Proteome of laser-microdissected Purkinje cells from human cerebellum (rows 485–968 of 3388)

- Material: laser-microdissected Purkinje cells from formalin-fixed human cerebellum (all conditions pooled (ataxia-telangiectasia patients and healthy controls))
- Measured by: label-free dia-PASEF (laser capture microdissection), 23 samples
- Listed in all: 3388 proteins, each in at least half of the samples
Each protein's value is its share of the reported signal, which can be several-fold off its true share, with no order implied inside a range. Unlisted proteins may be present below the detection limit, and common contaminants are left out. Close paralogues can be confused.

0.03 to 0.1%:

| Gene | Name |
| --- | --- |
| ADD1 | Alpha-adducin |
| AHCYL2 | Adenosylhomocysteinase 3 |
| AK1 | Adenylate kinase isoenzyme 1 |
| AK3 | GTP:AMP phosphotransferase AK3, mitochondrial |
| AKR1C1 | Aldo-keto reductase family 1 member C1 |
| AMPD2 | AMP deaminase 2 |
| APOE | Apolipoprotein E |
| AQP4 | Aquaporin-4 |
| ARPC1A | Actin-related protein 2/3 complex subunit 1A |
| ATP2B1 | Plasma membrane calcium-transporting ATPase 1 |
| BLMH | Bleomycin hydrolase |
| C1QBP | Complement component 1 Q subcomponent-binding protein, mitochondrial |
| CALB2 | Calretinin |
| CALCOCO1 | Calcium-binding and coiled-coil domain-containing protein 1 |
| CAND1 | Cullin-associated NEDD8-dissociated protein 1 |
| CAPN1 | Calpain-1 catalytic subunit |
| CAT | Catalase |
| CBLN3 | Cerebellin-3 |
| CFL1 | Cofilin-1 |
| CLTA | Clathrin light chain A |
| CLTB | Clathrin light chain B |
| CNDP2 | Cytosolic non-specific dipeptidase |
| CORO2B | Coronin-2B |
| CTBP1 | C-terminal-binding protein 1 |
| CYB5R1 | NADH-cytochrome b5 reductase 1 |
| DCHS2 | Protocadherin-23 |
| DDX39B | Spliceosome RNA helicase DDX39B |
| DECR1 | 2,4-dienoyl-CoA reductase [(3E)-enoyl-CoA-producing], mitochondrial |
| DHX15 | ATP-dependent RNA helicase DHX15 |
| DNAJB2 | DnaJ homolog subfamily B member 2 |
| DPYSL5 | Dihydropyrimidinase-related protein 5 |
| EEA1 | Early endosome antigen 1 |
| EIF2S1 | Eukaryotic translation initiation factor 2 subunit 1 |
| EIF4A3 | Eukaryotic initiation factor 4A-III |
| EPB41L1 | Band 4.1-like protein 1 |
| EPRS1 | Bifunctional glutamate/proline--tRNA ligase |
| ERP44 | Endoplasmic reticulum resident protein 44 |
| GMPS | GMP synthase [glutamine-hydrolyzing] |
| GNAI2 | Guanine nucleotide-binding protein G(i) subunit alpha-2 |
| GOLGB1 | Golgin subfamily B member 1 |
| GSN | Gelsolin |
| HARS1 | Histidine--tRNA ligase, cytoplasmic |
| HSD17B4 | Peroxisomal multifunctional enzyme type 2 |
| HYOU1 | Hypoxia up-regulated protein 1 |
| IARS1 | Isoleucine--tRNA ligase, cytoplasmic |
| IGSF8 | Immunoglobulin superfamily member 8 |
| ITPR3 | Inositol 1,4,5-trisphosphate-gated calcium channel ITPR3 |
| LIN7A | Protein lin-7 homolog A |
| LPCAT4 | Lysophospholipid acyltransferase LPCAT4 |
| LRPPRC | Leucine-rich PPR motif-containing protein, mitochondrial |
| LRRC47 | Leucine-rich repeat-containing protein 47 |
| MAGOH/MAGOHB | Protein mago nashi homolog |
| MAOB | Amine oxidase [flavin-containing] B |
| MAP2 | Microtubule-associated protein 2 |
| MARS1 | Methionine--tRNA ligase, cytoplasmic |
| MLF2 | Myeloid leukemia factor 2 |
| MPC2 | Mitochondrial pyruvate carrier 2 |
| MTCH2 | Mitochondrial carrier homolog 2 |
| NACA | Nascent polypeptide-associated complex subunit alpha, muscle-specific form |
| NAPA | Alpha-soluble NSF attachment protein |
| NAPB | Beta-soluble NSF attachment protein |
| NCDN | Neurochondrin |
| NDRG2 | Protein NDRG2 |
| NDUFA2 | NADH dehydrogenase [ubiquinone] 1 alpha subcomplex subunit 2 |
| NDUFA8 | NADH dehydrogenase [ubiquinone] 1 alpha subcomplex subunit 8 |
| NDUFA9 | NADH dehydrogenase [ubiquinone] 1 alpha subcomplex subunit 9, mitochondrial |
| NDUFB4 | NADH dehydrogenase [ubiquinone] 1 beta subcomplex subunit 4 |
| NDUFB5 | NADH dehydrogenase [ubiquinone] 1 beta subcomplex subunit 5, mitochondrial |
| NME1 | Nucleoside diphosphate kinase A |
| NNT | NAD(P) transhydrogenase, mitochondrial |
| OTUB1 | Ubiquitin thioesterase OTUB1 |
| PC | Pyruvate carboxylase, mitochondrial |
| PDHX | Pyruvate dehydrogenase protein X component, mitochondrial |
| PGRMC1 | Membrane-associated progesterone receptor component 1 |
| PHYHIP | Phytanoyl-CoA hydroxylase-interacting protein |
| PPP1CB | Serine/threonine-protein phosphatase PP1-beta catalytic subunit |
| PRAF2 | PRA1 family protein 2 |
| PSMB4 | Proteasome subunit beta type-4 |
| PSMC2 | 26S proteasome regulatory subunit 7 |
| PSMD1 | 26S proteasome non-ATPase regulatory subunit 1 |
| PSMD12 | 26S proteasome non-ATPase regulatory subunit 12 |
| PSMD2 | 26S proteasome non-ATPase regulatory subunit 2 |
| RAB3A | Ras-related protein Rab-3A |
| RAB6A | Ras-related protein Rab-6A |
| RNH1 | Ribonuclease inhibitor |
| RPL14 | Large ribosomal subunit protein eL14 |
| RPL3 | Large ribosomal subunit protein uL3 |
| RPN1 | Dolichyl-diphosphooligosaccharide--protein glycosyltransferase subunit 1 |
| RPS17 | Small ribosomal subunit protein eS17 |
| RPS23 | Small ribosomal subunit protein uS12 |
| RPS27 | Small ribosomal subunit protein eS27 |
| RUFY3 | Protein RUFY3 |
| S100A8 | Protein S100-A8 |
| SAMM50 | Sorting and assembly machinery component 50 homolog |
| SCARB2 | Lysosome membrane protein 2 |
| SERPINB6 | Serpin B6 |
| SLC12A5 | Solute carrier family 12 member 5 |
| SLC25A22 | Mitochondrial glutamate carrier 1 |
| SLK | STE20-like serine/threonine-protein kinase |
| SND1 | Staphylococcal nuclease domain-containing protein 1 |
| STAU1 | Double-stranded RNA-binding protein Staufen homolog 1 |
| SYN2 | Synapsin-2 |
| SYNCRIP | Heterogeneous nuclear ribonucleoprotein Q |
| TOM1L2 | TOM1-like protein 2 |
| TPM2 | Tropomyosin beta chain |
| UBE2L3 | Ubiquitin-conjugating enzyme E2 L3 |
| UBE2N | Ubiquitin-conjugating enzyme E2 N |
| UQCRB | Cytochrome b-c1 complex subunit 7 |
| USP5 | Ubiquitin carboxyl-terminal hydrolase 5 |
| VCL | Vinculin |
| YWHAQ | 14-3-3 protein theta |

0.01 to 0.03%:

| Symbol | Name |
| --- | --- |
| AARS1 | Alanine--tRNA ligase, cytoplasmic |
| ABHD10 | Palmitoyl-protein thioesterase ABHD10, mitochondrial |
| ABR | Active breakpoint cluster region-related protein |
| ACAA2 | 3-ketoacyl-CoA thiolase, mitochondrial |
| ACADVL | Very long-chain specific acyl-CoA dehydrogenase, mitochondrial |
| ACLY | ATP-citrate synthase |
| ACOT13 | Acyl-coenzyme A thioesterase 13 |
| ACOT2/ACOT1 | Acyl-coenzyme A thioesterase 2, mitochondrial |
| ACOX1 | Peroxisomal acyl-coenzyme A oxidase 1 |
| ACSL6 | Long-chain-fatty-acid--CoA ligase 6 |
| ACTN4 | Alpha-actinin-4 |
| ADAR | Double-stranded RNA-specific adenosine deaminase |
| ADD2 | Beta-adducin |
| AHSA1 | Activator of 90 kDa heat shock protein ATPase homolog 1 |
| AIFM1 | Apoptosis-inducing factor 1, mitochondrial |
| AIP | AH receptor-interacting protein |
| AK4 | Adenylate kinase 4, mitochondrial |
| ALDH1L1 | Cytosolic 10-formyltetrahydrofolate dehydrogenase |
| ALDH3A2 | Aldehyde dehydrogenase family 3 member A2 |
| ALDH4A1 | Delta-1-pyrroline-5-carboxylate dehydrogenase, mitochondrial |
| ALYREF | THO complex subunit 4 |
| AMPH | Amphiphysin |
| ANK1 | Ankyrin-1 |
| ANO10 | Anoctamin-10 |
| ANXA11 | Annexin A11 |
| AP1M1 | AP-1 complex subunit mu-1 |
| AP2A2 | AP-2 complex subunit alpha-2 |
| AP3B2 | AP-3 complex subunit beta-2 |
| AP3D1 | AP-3 complex subunit delta-1 |
| ARCN1 | Coatomer subunit delta |
| ARGLU1 | Arginine and glutamate-rich protein 1 |
| ARHGDIA | Rho GDP-dissociation inhibitor 1 |
| ARL8B | ADP-ribosylation factor-like protein 8B |
| ARPC2 | Actin-related protein 2/3 complex subunit 2 |
| ARRB1 | Beta-arrestin-1 |
| ASAH1 | Acid ceramidase |
| ASS1 | Argininosuccinate synthase |
| ATAD3A | ATPase family AAA domain-containing protein 3A |
| ATL1 | Atlastin-1 |
| ATP2B4 | Plasma membrane calcium-transporting ATPase 4 |
| ATP5F1E | ATP synthase F(1) complex subunit epsilon, mitochondrial |
| ATP6AP1 | V-type proton ATPase subunit S1 |
| ATP6V0D1 | V-type proton ATPase subunit d 1 |
| B3GAT3 | Galactosylgalactosylxylosylprotein 3-beta-glucuronosyltransferase 3 |
| B4GAT1 | Beta-1,4-glucuronyltransferase 1 |
| BCL2L2 | Bcl-2-like protein 2 |
| BDH1 | D-beta-hydroxybutyrate dehydrogenase, mitochondrial |
| BLVRA | Biliverdin reductase A |
| BRI3BP | BRI3-binding protein |
| BSG | Basigin |
| C11orf68 | UPF0696 protein C11orf68 |
| CA2 | Carbonic anhydrase 2 |
| CADM4 | Cell adhesion molecule 4 |
| CALU | Calumenin |
| CAMK4 | Calcium/calmodulin-dependent protein kinase type IV |
| CANX | Calnexin |
| CAP1 | Adenylyl cyclase-associated protein 1 |
| CAPN2 | Calpain-2 catalytic subunit |
| CAPZB | F-actin-capping protein subunit beta |
| CBS | Cystathionine beta-synthase |
| CCAR2 | Cell cycle and apoptosis regulator protein 2 |
| CDR2L | Cerebellar degeneration-related protein 2-like |
| CELF1 | CUGBP Elav-like family member 1 |
| CELF2 | CUGBP Elav-like family member 2 |
| CFL2 | Cofilin-2 |
| CHCHD3 | MICOS complex subunit MIC19 |
| CHP1 | Calcineurin B homologous protein 1 |
| CISD2 | CDGSH iron-sulfur domain-containing protein 2 |
| CKAP4 | Cytoskeleton-associated protein 4 |
| CKAP5 | Cytoskeleton-associated protein 5 |
| CLU | Clusterin |
| CMAS | N-acylneuraminate cytidylyltransferase |
| CNRIP1 | CB1 cannabinoid receptor-interacting protein 1 |
| CNTNAP1 | Contactin-associated protein 1 |
| COL1A2 | Collagen alpha-2(I) chain |
| COL4A1 | Collagen alpha-1(IV) chain |
| COPB1 | Coatomer subunit beta |
| COPG2 | Coatomer subunit gamma-2 |
| COPS7A | COP9 signalosome complex subunit 7a |
| CPA4 | Carboxypeptidase A4 |
| CRKL | Crk-like protein |
| CRYM | Ketimine reductase mu-crystallin |
| CRYZ | Quinone oxidoreductase |
| CSE1L | Exportin-2 |
| CSNK2A1/CSNK2A3 | Casein kinase II subunit alpha |
| CTTNBP2 | Cortactin-binding protein 2 |
| DAD1 | Dolichyl-diphosphooligosaccharide--protein glycosyltransferase subunit DAD1 |
| DBI | Acyl-CoA-binding protein |
| DBT | Lipoamide acyltransferase component of branched-chain alpha-keto acid dehydrogenase complex, mitochondrial |
| DCTN1 | Dynactin subunit 1 |
| DDAH2 | Putative hydrolase DDAH2 |
| DDOST | Dolichyl-diphosphooligosaccharide--protein glycosyltransferase 48 kDa subunit |
| DDT | D-dopachrome decarboxylase |
| DDX3X | ATP-dependent RNA helicase DDX3X |
| DDX6 | Probable ATP-dependent RNA helicase DDX6 |
| DEFA1/DEFA3 | Neutrophil defensin 1 |
| DGLUCY | D-glutamate cyclase, mitochondrial |
| DIABLO | Diablo IAP-binding mitochondrial protein |
| DIP2B | Disco-interacting protein 2 homolog B |
| DLG2 | Disks large homolog 2 |
| DMTN | Dematin |
| DNAJA2 | DnaJ homolog subfamily A member 2 |
| DNAJA3 | DnaJ homolog subfamily A member 3, mitochondrial |
| DNAJB11 | DnaJ homolog subfamily B member 11 |
| DNAJC11 | DnaJ homolog subfamily C member 11 |
| DNAJC6 | Auxilin |
| DOCK9 | Dedicator of cytokinesis protein 9 |
| DYNC1I1 | Cytoplasmic dynein 1 intermediate chain 1 |
| DYNLRB1 | Dynein light chain roadblock-type 1 |
| ECH1 | Delta(3,5)-Delta(2,4)-dienoyl-CoA isomerase, mitochondrial |
| ECHDC1 | Ethylmalonyl-CoA decarboxylase |
| EIF3A | Eukaryotic translation initiation factor 3 subunit A |
| EIF3B | Eukaryotic translation initiation factor 3 subunit B |
| EIF3CL/EIF3C | Eukaryotic translation initiation factor 3 subunit C-like protein |
| EIF3E | Eukaryotic translation initiation factor 3 subunit E |
| EIF3F | Eukaryotic translation initiation factor 3 subunit F |
| EIF3G | Eukaryotic translation initiation factor 3 subunit G |
| EIF3H | Eukaryotic translation initiation factor 3 subunit H |
| EIF3L | Eukaryotic translation initiation factor 3 subunit L |
| EIF4A1 | Eukaryotic initiation factor 4A-I |
| EIF4G1 | Eukaryotic translation initiation factor 4 gamma 1 |
| ELOB | Elongin-B |
| EMC2 | ER membrane protein complex subunit 2 |
| EXOC2 | Exocyst complex component 2 |
| FGB | Fibrinogen beta chain |
| FH | Fumarate hydratase, mitochondrial |
| FKBP4 | Peptidyl-prolyl cis-trans isomerase FKBP4 |
| FLNA | Filamin-A |
| FLOT1 | Flotillin-1 |
| FSCN1 | Fascin |
| FTH1 | Ferritin heavy chain |
| FXR2 | RNA-binding protein FXR2 |
| GABARAPL2 | Gamma-aminobutyric acid receptor-associated protein-like 2 |
| GABBR1 | Gamma-aminobutyric acid type B receptor subunit 1 |
| GATD3 | Glutamine amidotransferase-like class 1 domain-containing protein 3, mitochondrial |
| GBF1 | Golgi-specific brefeldin A-resistance guanine nucleotide exchange factor 1 |
| GDI2 | Rab GDP dissociation inhibitor beta |
| GGCT | Gamma-glutamylcyclotransferase |
| GHITM | Growth hormone-inducible transmembrane protein |
| GLRX3 | Glutaredoxin-3 |
| GNA11 | Guanine nucleotide-binding protein subunit alpha-11 |
| GNAS | Guanine nucleotide-binding protein G(s) subunit alpha isoforms short |
| GNAZ | Guanine nucleotide-binding protein G(z) subunit alpha |
| GNG3 | Guanine nucleotide-binding protein G(I)/G(S)/G(O) subunit gamma-3 |
| GPD1L | Glycerol-3-phosphate dehydrogenase 1-like protein |
| GPS1 | COP9 signalosome complex subunit 1 |
| GPX4 | Phospholipid hydroperoxide glutathione peroxidase GPX4 |
| GRB2 | Growth factor receptor-bound protein 2 |
| GRPEL1 | GrpE protein homolog 1, mitochondrial |
| GSDMA | Gasdermin-A |
| GSR | Glutathione reductase, mitochondrial |
| GSTM3 | Glutathione S-transferase Mu 3 |
| GSTO1 | Glutathione S-transferase omega-1 |
| GUCY1B1 | Guanylate cyclase soluble subunit beta-1 |
| GYG1 | Glycogenin-1 |
| HACD3 | Very-long-chain (3R)-3-hydroxyacyl-CoA dehydratase 3 |
| HADH | Hydroxyacyl-coenzyme A dehydrogenase, mitochondrial |
| HADHA | Trifunctional enzyme subunit alpha, mitochondrial |
| HAL | Histidine ammonia-lyase |
| HAPLN2 | Hyaluronan and proteoglycan link protein 2 |
| HBD | Hemoglobin subunit delta |
| HNRNPUL2 | Heterogeneous nuclear ribonucleoprotein U-like protein 2 |
| HPRT1 | Hypoxanthine-guanine phosphoribosyltransferase |
| HSDL2 | Hydroxysteroid dehydrogenase-like protein 2 |
| HSPA4 | Heat shock 70 kDa protein 4 |
| HSPA4L | Heat shock 70 kDa protein 4L |
| ILF2 | Interleukin enhancer-binding factor 2 |
| ILF3 | Interleukin enhancer-binding factor 3 |
| ILVBL | 2-hydroxyacyl-CoA lyase 2 |
| INPP4A | Inositol polyphosphate-4-phosphatase type I A |
| INPP5A | Inositol polyphosphate-5-phosphatase A |
| ITPKA | Inositol-trisphosphate 3-kinase A |
| KARS1 | Lysine--tRNA ligase |
| KBTBD11 | Kelch repeat and BTB domain-containing protein 11 |
| KCTD8 | BTB/POZ domain-containing protein KCTD8 |
| KDSR | 3-ketodihydrosphingosine reductase |
| KIF1A | Kinesin-like protein KIF1A |
| KIF5C | Kinesin heavy chain isoform 5C |
| LARGE1 | Xylosyl- and glucuronyltransferase LARGE1 |
| LARS1 | Leucine--tRNA ligase, cytoplasmic |
| LCP1 | Plastin-2 |
| LETM1 | Mitochondrial proton/calcium exchanger protein |
| LGALS3 | Galectin-3 |
| LGALS7 | Galectin-7 |
| LMNB1 | Lamin-B1 |
| LNPK | Endoplasmic reticulum junction formation protein lunapark |
| MACF1 | Microtubule-actin cross-linking factor 1, isoforms 1/2/3/4/5 |
| MAOA | Amine oxidase [flavin-containing] A |
| MAP2K1 | Dual specificity mitogen-activated protein kinase kinase 1 |
| MAPK3 | Mitogen-activated protein kinase 3 |
| MAPT | Microtubule-associated protein tau |
| MAT2A | S-adenosylmethionine synthase isoform type-2 |
| MAT2B | Methionine adenosyltransferase 2 subunit beta |
| ME1 | NADP-dependent malic enzyme |
| METTL26 | Methyltransferase-like 26 |
| MFN2 | Mitofusin-2 |
| MLEC | Malectin |
| MPP2 | MAGUK p55 subfamily member 2 |
| MTCH1 | Mitochondrial carrier homolog 1 |
| MTCL3 | Microtubule cross-linking factor 3 |
| MTHFD1 | C-1-tetrahydrofolate synthase, cytoplasmic |
| MTSS1 | Protein MTSS 1 |
| MYH9 | Myosin-9 |
| NBEA | Neurobeachin |
| NCAM1 | Neural cell adhesion molecule 1 |
| NCCRP1 | F-box only protein 50 |
| NCKAP1 | Nck-associated protein 1 |
| NCLN | BOS complex subunit NCLN |
| NDUFA10 | NADH dehydrogenase [ubiquinone] 1 alpha subcomplex subunit 10, mitochondrial |
| NDUFA12 | NADH dehydrogenase [ubiquinone] 1 alpha subcomplex subunit 12 |
| NDUFA5 | NADH dehydrogenase [ubiquinone] 1 alpha subcomplex subunit 5 |
| NDUFB10 | NADH dehydrogenase [ubiquinone] 1 beta subcomplex subunit 10 |
| NDUFB3 | NADH dehydrogenase [ubiquinone] 1 beta subcomplex subunit 3 |
| NECAP1 | Adaptin ear-binding coat-associated protein 1 |
| NEDD8 | Ubiquitin-like protein NEDD8 |
| NENF | Neudesin |
| NHERF1 | Na(+)/H(+) exchange regulatory cofactor NHE-RF1 |
| NME2 | Nucleoside diphosphate kinase B |
| NOMO3/NOMO2 | BOS complex subunit NOMO3 |
| NOP58 | Nucleolar protein 58 |
| NUCB1 | Nucleobindin-1 |
| NUMA1 | Nuclear mitotic apparatus protein 1 |
| NUP93 | Nuclear pore complex protein Nup93 |
| OAT | Ornithine aminotransferase, mitochondrial |
| OGA | Protein O-GlcNAcase |
| OPA1 | Dynamin-like GTPase OPA1, mitochondrial |
| OXCT1 | Succinyl-CoA:3-ketoacid coenzyme A transferase 1, mitochondrial |
| PAFAH1B3 | Platelet-activating factor acetylhydrolase IB subunit alpha1 |
| PALM | Paralemmin-1 |
| PALS2 | Protein PALS2 |
| PARP1 | Poly [ADP-ribose] polymerase 1 |
| PCBP1 | Poly(rC)-binding protein 1 |
| PCBP2 | Poly(rC)-binding protein 2 |
| PCCA | Propionyl-CoA carboxylase alpha chain, mitochondrial |
| PCCB | Propionyl-CoA carboxylase beta chain, mitochondrial |
| PCMT1 | Protein-L-isoaspartate(D-aspartate) O-methyltransferase |
| PCYOX1 | Prenylcysteine oxidase 1 |
| PCYT2 | Ethanolamine-phosphate cytidylyltransferase |
| PDCD6IP | Programmed cell death 6-interacting protein |
| PDXK | Pyridoxal kinase |
| PEA15 | Astrocytic phosphoprotein PEA-15 |
| PFKL | ATP-dependent 6-phosphofructokinase, liver type |
| PFN1 | Profilin-1 |
| PGLS | 6-phosphogluconolactonase |
| PGM1 | Phosphoglucomutase-1 |
| PGRMC2 | Membrane-associated progesterone receptor component 2 |
| PIN1 | Peptidyl-prolyl cis-trans isomerase NIMA-interacting 1 |
| PIP4K2B | Phosphatidylinositol 5-phosphate 4-kinase type-2 beta |
| PKP1 | Plakophilin-1 |
| PLCD3 | 1-phosphatidylinositol 4,5-bisphosphate phosphodiesterase delta-3 |
| PLPBP | Pyridoxal phosphate homeostasis protein |
| PLS3 | Plastin-3 |
| POF1B | Protein POF1B |
| POTEE | POTE ankyrin domain family member E |
| POTEKP | Putative beta-actin-like protein 3 |
| PPP1R7 | Protein phosphatase 1 regulatory subunit 7 |
| PPP2R2A | Serine/threonine-protein phosphatase 2A 55 kDa regulatory subunit B alpha isoform |
| PPP2R5D | Serine/threonine-protein phosphatase 2A 56 kDa regulatory subunit delta isoform |
| PPP3CB | Serine/threonine-protein phosphatase 2B catalytic subunit beta isoform |
| PRKCA | Protein kinase C alpha type |
| PRKCSH | Glucosidase 2 subunit beta |
| PRPS1 | Ribose-phosphate pyrophosphokinase 1 |
| PSAT1 | Phosphoserine aminotransferase |
| PSMA5 | Proteasome subunit alpha type-5 |
| PSMA7 | Proteasome subunit alpha type-7 |
| PSMC5 | 26S proteasome regulatory subunit 8 |
| PSMD14 | 26S proteasome non-ATPase regulatory subunit 14 |
| PSMD6 | 26S proteasome non-ATPase regulatory subunit 6 |
| PSMD8 | 26S proteasome non-ATPase regulatory subunit 8 |
| PTGES3 | Prostaglandin E synthase 3 |
| PTPN11 | Tyrosine-protein phosphatase non-receptor type 11 |
| PTPRZ1 | Receptor-type tyrosine-protein phosphatase zeta |
| RAB14 | Ras-related protein Rab-14 |
| RAB1B | Ras-related protein Rab-1B |
| RAB7A | Ras-related protein Rab-7a |
| RALA | Ras-related protein Ral-A |
| RALY | RNA-binding protein Raly |
| RAN | GTP-binding nuclear protein Ran |
| RBM39 | RNA-binding protein 39 |
| RDH14 | Retinol dehydrogenase 14 |
| RGS7 | Regulator of G-protein signaling 7 |
| RHOB | Rho-related GTP-binding protein RhoB |
| RHOT1 | Mitochondrial Rho GTPase 1 |
| RMDN3 | Regulator of microtubule dynamics protein 3 |
| RNPS1 | RNA-binding protein with serine-rich domain 1 |
| RPL18A | Large ribosomal subunit protein eL20 |
| RPL23 | Large ribosomal subunit protein uL14 |
| RPL24 | Large ribosomal subunit protein eL24 |
| RPL36A/RPL36AL | Large ribosomal subunit protein eL42 |
| RPL5 | Large ribosomal subunit protein uL18 |
| RPLP0 | Large ribosomal subunit protein uL10 |
| RPN2 | Dolichyl-diphosphooligosaccharide--protein glycosyltransferase subunit 2 |
| RPS10 | Small ribosomal subunit protein eS10 |
| RPS15 | Small ribosomal subunit protein uS19 |
| RPS21 | Small ribosomal subunit protein eS21 |
| RUVBL2 | RuvB-like 2 |
| S100B | Protein S100-B |
| SACM1L | Phosphatidylinositol-3-phosphatase SAC1 |
| SARS1 | Serine--tRNA ligase, cytoplasmic |
| SART3 | Spliceosome associated factor 3, U4/U6 recycling protein |
| SBDS | Ribosome maturation protein SBDS |
| SCD5 | Stearoyl-CoA desaturase 5 |
| SCGN | Secretagogin |
| SDHB | Succinate dehydrogenase [ubiquinone] iron-sulfur subunit, mitochondrial |
| SEC22B | Vesicle-trafficking protein SEC22b |
| SEC23A | Protein transport protein Sec23A |
| SELENBP1 | Methanethiol oxidase |
| SEPTIN3 | Neuronal-specific septin-3 |
| SEPTIN9 | Septin-9 |
| SF3B1 | Splicing factor 3B subunit 1 |
| SF3B3 | Splicing factor 3B subunit 3 |
| SFXN3 | Sideroflexin-3 |
| SFXN5 | Sideroflexin-5 |
| SHMT2 | Serine hydroxymethyltransferase, mitochondrial |
| SLC25A25 | Mitochondrial adenyl nucleotide antiporter SLC25A25 |
| SLC4A4 | Electrogenic sodium bicarbonate cotransporter 1 |
| SLC8A2 | Sodium/calcium exchanger 2 |
| SLX4 | Structure-specific endonuclease subunit SLX4 |
| SMC1A | Structural maintenance of chromosomes protein 1A |
| SNCB | Beta-synuclein |
| SNCG | Gamma-synuclein |
| SNRPA1 | U2 small nuclear ribonucleoprotein A' |
| SNRPD3 | Small nuclear ribonucleoprotein Sm D3 |
| SNRPGP15/SNRPG | Putative small nuclear ribonucleoprotein G-like protein 15 |
| SNX12 | Sorting nexin-12 |
| SNX27 | Sorting nexin-27 |
| SORD | Sorbitol dehydrogenase |
| SRGAP2 | SLIT-ROBO Rho GTPase-activating protein 2 |
| SRM | Spermidine synthase |
| SRP14 | Signal recognition particle 14 kDa protein |
| SRSF10 | Serine/arginine-rich splicing factor 10 |
| SRSF6 | Serine/arginine-rich splicing factor 6 |
| SRSF9 | Serine/arginine-rich splicing factor 9 |
| SSR4 | Translocon-associated protein subunit delta |
| ST13 | Hsc70-interacting protein |
| STMN1 | Stathmin |
| STOM | Stomatin |
| STS | Steryl-sulfatase |
| STT3A | Dolichyl-diphosphooligosaccharide--protein glycosyltransferase subunit STT3A |
| SUCLG1 | Succinate--CoA ligase [ADP/GDP-forming] subunit alpha, mitochondrial |
| SUGP2 | SURP and G-patch domain-containing protein 2 |
| SYNGR3 | Synaptogyrin-3 |
| TAGLN3 | Transgelin-3 |
| TALDO1 | Transaldolase |
| TBCB | Tubulin-folding cofactor B |
| TIMM10 | Mitochondrial import inner membrane translocase subunit Tim10 |
| TIMM8A | Mitochondrial import inner membrane translocase subunit Tim8 A |
| TM9SF2 | Transmembrane 9 superfamily member 2 |
| TMED4 | Transmembrane emp24 domain-containing protein 4 |
| TMX2 | Thioredoxin-related transmembrane protein 2 |
| TNPO2 | Transportin-2 |
| TOMM20 | Mitochondrial import receptor subunit TOM20 homolog |
| TRA2B | Transformer-2 protein homolog beta |
| TRIM28 | Transcription intermediary factor 1-beta |
| TTYH1 | Protein tweety homolog 1 |
| TUBB6 | Tubulin beta-6 chain |
| UBA2 | SUMO-activating enzyme subunit 2 |
| UBE2V1 | Ubiquitin-conjugating enzyme E2 variant 1 |
| UGGT1 | UDP-glucose:glycoprotein glucosyltransferase 1 |
| UGP2 | UTP--glucose-1-phosphate uridylyltransferase |
| UPF1 | Regulator of nonsense transcripts 1 |
| UPF2 | Regulator of nonsense transcripts 2 |
| USO1 | General vesicular transport factor p115 |
| USP14 | Ubiquitin carboxyl-terminal hydrolase 14 |
| VAPB | Vesicle-associated membrane protein-associated protein B/C |
| VAT1 | Synaptic vesicle membrane protein VAT-1 homolog |
| VDAC1 | Non-selective voltage-gated ion channel VDAC1 |
| VPS4A | Vacuolar protein sorting-associated protein 4A |
| WFS1 | Wolframin |
| XPO7 | Exportin-7 |
| XRCC6 | X-ray repair cross-complementing protein 6 |
| YARS1 | Tyrosine--tRNA ligase, cytoplasmic |
| YWHAB | 14-3-3 protein beta/alpha |